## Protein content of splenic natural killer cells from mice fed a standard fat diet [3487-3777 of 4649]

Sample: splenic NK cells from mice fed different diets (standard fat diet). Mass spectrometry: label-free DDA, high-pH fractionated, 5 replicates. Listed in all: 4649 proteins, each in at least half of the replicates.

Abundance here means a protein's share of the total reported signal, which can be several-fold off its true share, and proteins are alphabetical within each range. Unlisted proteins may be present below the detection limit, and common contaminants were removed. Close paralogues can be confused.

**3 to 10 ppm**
ATP-binding cassette sub-family D member 3 (Abcd3); Palmitoyl-protein thioesterase ABHD10, mitochondrial (Abhd10); Acyl-CoA dehydrogenase family member 10 (Acad10); ADP-dependent glucokinase (Adpgk); AFG1-like ATPase (Afg1l); GDP-Man:Man(3)GlcNAc(2)-PP-Dol alpha-1,2-mannosyltransferase (Alg11); Alpha-1,3/1,6-mannosyltransferase ALG2 (Alg2); Anaphase-promoting complex subunit 4 (Anapc4); Protein angel homolog 2 (Angel2); Acyloxyacyl hydrolase (Aoah); Cysteine protease ATG4B (Atg4b); Serine-protein kinase ATM (Atm).
Calcium-transporting ATPase type 2C member 1 (Atp2c1); Ataxin-1 (Atxn1); Ataxin-2 (Atxn2); Bcl-2 homologous antagonist/killer (Bak1); Serine hydrolase BPHL (Bphl); Protein BTG1 (Btg1); C1GALT1-specific chaperone 1 (C1galt1c1); Calcium homeostasis modulator protein 6 (Calhm6); Caspase-4 (Casp4); Cyclin-L1 (Ccnl1); Cyclin-L2 (Ccnl2); Translation initiation factor eIF2 assembly protein (Cdc123).
Chromodomain Y-like protein (Cdyl); Coiled-coil-helix-coiled-coil-helix domain-containing protein 2 (Chchd2); Chromodomain-helicase-DNA-binding protein 1 (Chd1); Charged multivesicular body protein 3 (Chmp3); Polyribonucleotide 5'-hydroxyl-kinase Clp1 (Clp1); Citramalyl-CoA lyase, mitochondrial (Clybl); CCR4-NOT transcription complex subunit 6-like (Cnot6l); CCR4-NOT transcription complex subunit 8 (Cnot8); Conserved oligomeric Golgi complex subunit 1 (Cog1); Procollagen galactosyltransferase 1 (Colgalt1); Cartilage oligomeric matrix protein (Comp); Small ribosomal subunit protein mS29 (Dap3).
Death domain-associated protein 6 (Daxx); Dephospho-CoA kinase domain-containing protein (Dcakd); DCN1-like protein 5 (Dcun1d5); Probable ATP-dependent RNA helicase DDX59 (Ddx59); DENN domain-containing protein 3 (Dennd3); Dihydroorotate dehydrogenase (quinone), mitochondrial (Dhodh); Ethylmalonyl-CoA decarboxylase (Echdc1); EEF1A lysine methyltransferase 2 (Eef1akmt2); Interferon-induced, double-stranded RNA-activated protein kinase (Eif2ak2); Very long chain fatty acid elongase 5 (Elovl5); Beta-enolase (Eno3); Transcription and mRNA export factor ENY2 (Eny2).
Protein phosphatase EYA3 (Eya3); Oxaloacetate tautomerase Fahd2a, mitochondrial (Fahd2a); Tyrosine-protein kinase Fgr (Fgr); Ketosamine-3-kinase (Fn3krp); Forkhead box protein J3 (Foxj3); Forkhead box protein O1 (Foxo1); GRIP and coiled-coil domain-containing protein 1 (Gcc1); Glutaredoxin-related protein 5, mitochondrial (Glrx5); GRB2-related adapter protein (Grap); General transcription factor IIH subunit 2 (Gtf2h2); General transcription factor 3C polypeptide 1 (Gtf3c1); General transcription factor 3C polypeptide 5 (Gtf3c5).
Histone deacetylase 3 (Hdac3); HEAT repeat-containing protein 6 (Heatr6); Hypermethylated in cancer 1 protein (Hic1); Protein HID1 (Hid1); Huntingtin-interacting protein 1 (Hip1); 3-hydroxy-3-methylglutaryl-coenzyme A reductase (Hmgcr); Checkpoint protein HUS1 (Hus1); U3 small nucleolar ribonucleoprotein protein IMP4 (Imp4); Inhibitor of growth protein 5 (Ing5); Transcription factor Jun (Jun); Kinesin-like protein KIF21B (Kif21b); Kinesin-like protein KIF3B (Kif3b).
Kinesin light chain 2 (Klc2); Importin subunit alpha-7 (Kpna6); Krev interaction trapped protein 1 (Krit1); Ragulator complex protein LAMTOR2 (Lamtor2); LIM domain kinase 2 (Limk2); Leucine-rich repeat-containing protein 40 (Lrrc40); Transcription factor MafK (Mafk); MAP kinase-activated protein kinase 3 (Mapkapk3); Cell surface glycoprotein MUC18 (Mcam); Methylcrotonoyl-CoA carboxylase subunit alpha, mitochondrial (Mccc1); Mediator of RNA polymerase II transcription subunit 16 (Med16); Mediator of RNA polymerase II transcription subunit 24 (Med24).
Mediator of RNA polymerase II transcription subunit 25 (Med25); Calcium uptake protein 1, mitochondrial (Micu1); Protein MIX23 (Mix23); Malonyl-CoA decarboxylase, mitochondrial (Mlycd); ATPase MORC2A (Morc2a); 55 kDa erythrocyte membrane protein (Mpp1); Large ribosomal subunit protein bL12m (Mrpl12); Small ribosomal subunit protein uS11m (Mrps11); Large ribosomal subunit protein mL65 (Mrps30); Methylsterol monooxygenase 1 (Msmo1); N-alpha-acetyltransferase 16, NatA auxiliary subunit (Naa16); NGFI-A-binding protein 2 (Nab2).
Nucleus accumbens-associated protein 1 (Nacc1); Baculoviral IAP repeat-containing protein 1b (Naip2); Nuclear receptor corepressor 2 (Ncor2); Serine/threonine-protein kinase Nek6 (Nek6); Negative elongation factor D (Nelfcd); Negative elongation factor E (Nelfe); NHL repeat-containing protein 3 (Nhlrc3); Glycylpeptide N-tetradecanoyltransferase 2 (Nmt2); Nucleolar complex protein 3 homolog (Noc3l); Nucleolar protein 9 (Nop9); Nurim (Nrm); E3 SUMO-protein ligase NSE2 (Nsmce2).
5'-nucleotidase domain-containing protein 3 (Nt5dc3); U8 snoRNA-decapping enzyme (Nudt16); Platelet-activating factor acetylhydrolase IB subunit alpha1 (Pafah1b3); Polyadenylate-binding protein-interacting protein 1 (Paip1); Paladin (Pald1); Poly(A) polymerase gamma (Papolg); Polycomb group RING finger protein 2 (Pcgf2); Pericentriolar material 1 protein (Pcm1); Pericentrin (Pcnt); E3 ubiquitin-protein ligase pellino homolog 1 (Peli1); Protein pelota homolog (Pelo); Proline-, glutamic acid- and leucine-rich protein 1 (Pelp1).
E3 SUMO-protein ligase PIAS1 (Pias1); Serine/threonine-protein kinase N2 (Pkn2); Pleckstrin homology domain-containing family F member 1 (Plekhf1); Pleckstrin homology domain-containing family F member 2 (Plekhf2); DNA-directed RNA polymerase I subunit RPA2 (Polr1b); DNA-directed RNA polymerase I subunit RPA12 (Polr1h); DNA-directed RNA polymerase III subunit RPC6 (Polr3f); Ribonuclease P protein subunit p29 (Pop4); Protoporphyrinogen oxidase (Ppox); cAMP-dependent protein kinase catalytic subunit alpha (Prkaca); Proline dehydrogenase 1, mitochondrial (Prodh); Pre-mRNA-splicing factor 18 (Prpf18).
Receptor-type tyrosine-protein phosphatase eta (Ptprj); Periodic tryptophan protein 1 homolog (Pwp1); UPF0690 protein C1orf52 homolog (Q9CWU4); GEL complex subunit OPTI (Rab5if); Cell cycle checkpoint control protein RAD9A (Rad9a); Ras-related protein Rap-2a (Rap2a); RNA-binding protein 12B-A (Rbm12b1); Putative RNA-binding protein 15B (Rbm15b); Probable RNA-binding protein 19 (Rbm19); RNA-binding motif protein, X-linked 2 (Rbmx2); ATP-dependent DNA helicase Q1 (Recql); Reticulophagy regulator 3 (Retreg3).
Replication factor C subunit 1 (Rfc1); Replication factor C subunit 4 (Rfc4); E3 ubiquitin-protein ligase RING1 (Ring1); Regulator of microtubule dynamics protein 1 (Rmdn1); Arginine/serine-rich coiled-coil protein 2 (Rsrc2); Ras suppressor protein 1 (Rsu1); Relaxin receptor 1 (Rxfp1); Serine--tRNA ligase, mitochondrial (Sars2); Sec1 family domain-containing protein 2 (Scfd2); Selenoprotein S (Selenos); Semaphorin-4A (Sema4a); Serine hydrolase-like protein (Serhl).
Glia-derived nexin (Serpine2); SH3 domain-binding protein 2 (Sh3bp2); SH3KBP1-binding protein 1 (Shkbp1); Long-chain fatty acid transport protein 4 (Slc27a4); Acetyl-coenzyme A transporter 1 (Slc33a1); Sodium/hydrogen exchanger 9 (Slc9a9); Protein-lysine N-trimethyltransferase SMYD5 (Smyd5); Beta-2-syntrophin (Sntb2); Msx2-interacting protein (Spen); Sphingosine kinase 2 (Sphk2); Stromal interaction molecule 2 (Stim2); E3 ubiquitin-protein ligase CHIP (Stub1).
SUN domain-containing protein 1 (Sun1); Transcription elongation factor SPT4-B (Supt4h1b/Supt4h1a); Transcription initiation factor TFIID subunit 7 (Taf7); Transcription initiation factor TFIID subunit 8 (Taf8); Testis-expressed protein 2 (Tex2); THAP domain-containing protein 11 (Thap11); Protein THEM6 (Them6); Mitochondrial import inner membrane translocase subunit Tim17-B (Timm17b); TLE family member 5 (Tle5); Serine/threonine-protein kinase tousled-like 1 (Tlk1); Transmembrane protein 115 (Tmem115); Transmembrane protein 14C (Tmem14c).
Protein-tyrosine sulfotransferase 2 (Tpst2); Three-prime repair exonuclease 1 (Trex1); TRIO and F-actin-binding protein (Triobp); Gamma-tubulin complex component 3 (Tubgcp3); tRNA wybutosine-synthesizing protein 5 (Tyw5); Ubiquitin-like protein 7 (Ubl7); Upstream-binding protein 1 (Ubp1); Ubiquilin-2 (Ubqln2); Uridine-cytidine kinase 1 (Uck1); Uroporphyrinogen decarboxylase (Urod); Ubiquitin carboxyl-terminal hydrolase 38 (Usp38); Vacuole membrane protein 1 (Vmp1).
Vacuolar protein sorting-associated protein 52 homolog (Vps52); Tryptophan--tRNA ligase, mitochondrial (Wars2); WASH complex subunit 1 (Washc1); WW domain-binding protein 4 (Wbp4); WD repeat domain phosphoinositide-interacting protein 2 (Wipi2); Serine/threonine-protein kinase WNK2 (Wnk2); DNA repair protein XRCC1 (Xrcc1); YEATS domain-containing protein 4 (Yeats4); Zinc finger and BTB domain-containing protein 7A (Zbtb7a); Zinc finger X-chromosomal protein (Zfx/Znf711).

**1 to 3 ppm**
Actin-related protein 5 (Actr5); Actin-related protein 8 (Actr8); A-kinase anchor protein 9 (Akap9); 1,5-anhydro-D-fructose reductase (Akr1e2); AP-2 complex subunit sigma (Ap2s1); Arrestin domain-containing protein 1 (Arrdc1); ATPase family AAA domain-containing protein 2 (Atad2); Atrophin-1 (Atn1); Vesicle transport protein SEC20 (Bnip1); Coiled-coil domain-containing protein 50 (Ccdc50).
Coiled-coil domain-containing protein 6 (Ccdc6); Cyclin-dependent kinase 1 (Cdk1); Calcineurin B homologous protein 1 (Chp1); COMM domain-containing protein 4 (Commd4); Copine-7 (Cpne7); Cytoplasmic tRNA 2-thiolation protein 2 (Ctu2); Cytoplasmic FMR1-interacting protein 1 (Cyfip1); Probable ATP-dependent RNA helicase DDX52 (Ddx52); Trans-1,2-dihydrobenzene-1,2-diol dehydrogenase (Dhdh); Dehydrogenase/reductase SDR family member 11 (Dhrs11).
ATP-dependent RNA helicase DHX30 (Dhx30); DnaJ homolog subfamily C member 10 (Dnajc10); Protein DOP1B (Dop1b); 2-(3-amino-3-carboxypropyl)histidine synthase subunit 1 (Dph1); ELL-associated factor 1 (Eaf1); Histone-lysine N-methyltransferase EHMT1 (Ehmt1); Etoposide-induced protein 2.4 (Ei24); Epithelial-stromal interaction protein 1 (Epsti1); Endoplasmic reticulum-Golgi intermediate compartment protein 1 (Ergic1); Endoplasmic reticulum lectin 1 (Erlec1).
Histone-lysine N-methyltransferase EZH2 (Ezh2); F-box only protein 6 (Fbxo6); F-BAR and double SH3 domains protein 1 (Fchsd1); FH1/FH2 domain-containing protein 1 (Fhod1); Glutamine amidotransferase-like class 1 domain-containing protein 1 (Gatd1); Protein HIRA (Hira); 3-keto-steroid reductase/17-beta-hydroxysteroid dehydrogenase 7 (Hsd17b7); Isochorismatase domain-containing protein 2A (Isoc2a); Katanin p80 WD40 repeat-containing subunit B1 (Katnb1); Lysine-specific demethylase 5A (Kdm5a).
Lysine-specific demethylase 6A (Kdm6a); 3-ketodihydrosphingosine reductase (Kdsr); Histone-lysine N-methyltransferase 2D (Kmt2d); Leucine-rich repeat-containing protein 57 (Lrrc57); E3 ubiquitin-protein ligase MARCHF5 (Marchf5); Mitofusin-1 (Mfn1); Myeloid leukemia factor 2 (Mlf2); Large ribosomal subunit protein bL21m (Mrpl21); Large ribosomal subunit protein mL48 (Mrpl48); Myotubularin (Mtm1).
NEDD4 family-interacting protein 1 (Ndfip1); NADH dehydrogenase [ubiquinone] 1 beta subcomplex subunit 5, mitochondrial (Ndufb5); NF-kappa-B-repressing factor (Nkrf); 4'-phosphopantetheine phosphatase (Pank4); Poly [ADP-ribose] polymerase 2 (Parp2); Prenylcysteine oxidase 1 (Pcyox1); Peroxisomal membrane protein PEX16 (Pex16); Phosphorylated adapter RNA export protein (Phax); PITH domain-containing protein 1 (Pithd1); Polymerase delta-interacting protein 2 (Poldip2).
DNA-directed RNA polymerase II subunit RPB11 (Polr2j); Receptor-type tyrosine-protein phosphatase alpha (Ptpra); UPF0688 protein C1orf174 homolog (Q80WR5); Protein C19orf12 homolog (Q8WUR0); UPF0538 protein C2orf76 homolog (Q9CRW3); Coiled-coil domain-containing protein R3HCC1L (R3hcc1l); Ras-related protein Rab-37 (Rab37); Protein strawberry notch homolog 2 (Sbno2); Secernin-3 (Scrn3); Thioredoxin reductase-like selenoprotein T (Selenot).
SHC-transforming protein 1 (Shc1); SID1 transmembrane family member 2 (Sidt2); Solute carrier family 12 member 4 (Slc12a4); Solute carrier family 25 member 44 (Slc25a44); Sterol O-acyltransferase 2 (Soat2); Sorbin and SH3 domain-containing protein 1 (Sorbs1); SLIT-ROBO Rho GTPase-activating protein 2 (Srgap2); Tyrosyl-DNA phosphodiesterase 1 (Tdp1); THO complex subunit 6 homolog (Thoc6); Mitochondrial import inner membrane translocase subunit Tim10 (Timm10).
Transmembrane protein 120A (Tmem120a); Protein kish-A (Tmem167a); Transmembrane protein 230 (Tmem230); Gamma-tubulin complex component 4 (Tubgcp4); Guanine nucleotide exchange factor VAV3 (Vav3); Vacuolar protein sorting-associated protein 51 homolog (Vps51); Vacuolar protein sorting-associated protein 53 homolog (Vps53); Zinc finger MIZ domain-containing protein 1 (Zmiz1/Zmiz2); Zinc finger protein 592 (Znf592).